**Metabolites in wild-type Saccharomyces cerevisiae grown in YPAD with DMSO, measured by GC-MS**

Budding yeast cells were grown in rich YPAD medium and given DMSO, the solvent used for the drug treatments in this study of mitochondrial-derived compartments. Polar metabolites and fatty acids were extracted from whole cells, derivatized with MSTFA and measured by gas chromatography–mass spectrometry.

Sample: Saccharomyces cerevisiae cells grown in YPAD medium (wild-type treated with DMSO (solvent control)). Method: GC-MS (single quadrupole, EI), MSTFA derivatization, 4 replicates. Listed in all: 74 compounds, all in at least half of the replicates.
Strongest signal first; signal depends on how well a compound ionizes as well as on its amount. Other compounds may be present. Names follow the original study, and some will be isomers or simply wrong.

| compound | seen in |
| --- | --- |
| Glutamic acid | 4/4 |
| Lysine | 4/4 |
| Phosphate | 4/4 |
| Stearic acid | 4/4 |
| Palmitic acid | 4/4 |
| Serine | 4/4 |
| Threonine | 4/4 |
| Valine | 4/4 |
| Aspartic acid | 4/4 |
| Glycerol | 4/4 |
| Isoleucine | 4/4 |
| Proline | 4/4 |
| Galactose | 4/4 |
| Phenylalanine | 4/4 |
| Glycine | 4/4 |
| Alanine | 4/4 |
| myo-Inositol | 4/4 |
| Succinic acid | 4/4 |
| Pyrophosphate | 4/4 |
| Malic acid | 4/4 |
| Heptadecanoic acid | 4/4 |
| Inositol phosphate | 4/4 |
| Uracil | 4/4 |
| AMP | 4/4 |
| Nicotinamide | 4/4 |
| Citric acid | 4/4 |
| Palmitoleic acid | 4/4 |
| Methionine | 4/4 |
| Leucine | 4/4 |
| Pyruvic acid | 4/4 |
| Tyrosine | 4/4 |
| N-Acetyllysine | 4/4 |
| Fumaric acid | 4/4 |
| Sorbitol | 4/4 |
| Ornithine | 4/4 |
| Asparagine | 4/4 |
| Pyroglutamic acid | 4/4 |
| Isocitric acid | 4/4 |
| Lauric acid | 4/4 |
| Hypoxanthine | 4/4 |
| Threitol | 4/4 |
| Orotic acid | 4/4 |
| Putrescine | 4/4 |
| Oleic acid | 4/4 |
| Adenine | 4/4 |
| Arachidic acid | 4/4 |
| Adenosine | 4/4 |
| Phosphoenolpyruvic acid | 4/4 |
| Urea | 4/4 |
| Adipic acid | 4/4 |
| Methylmalonic acid | 4/4 |
| Ribitol | 4/4 |
| 2-Hydroxyglutaric acid | 4/4 |
| Azelaic acid | 4/4 |
| Guanine | 4/4 |
| Inosine | 4/4 |
| Ergosterol | 4/4 |
| Glycerol 3-phosphate | 4/4 |
| Ribose 5-phosphate | 4/4 |
| 2-Glycerophosphoric acid | 4/4 |
| 1,6-Anhydroglucose | 4/4 |
| Glutathione | 4/4 |
| Taurine | 4/4 |
| Turanose | 4/4 |
| Sedoheptulose 7-phosphate | 4/4 |
| Threonic acid | 4/4 |
| Trehalose | 3/4 |
| beta-Alanine | 4/4 |
| cis-Aconitic acid | 4/4 |
| Glutamine | 4/4 |
| Glyceraldehyde 3-phosphate | 3/4 |
| Fructose 6-phosphate | 2/4 |
| Gulonic acid gamma-lactone | 3/4 |
| 2-Oxoglutaric acid | 4/4 |

Glutamate and lysine lead the list, alongside other free amino acids, phosphate and the saturated fatty acids palmitate and stearate. Yeast store much of their lysine and other basic amino acids in the vacuole, so whole-cell lysine levels are high. Palmitate and stearate are also common background signals in GC-MS.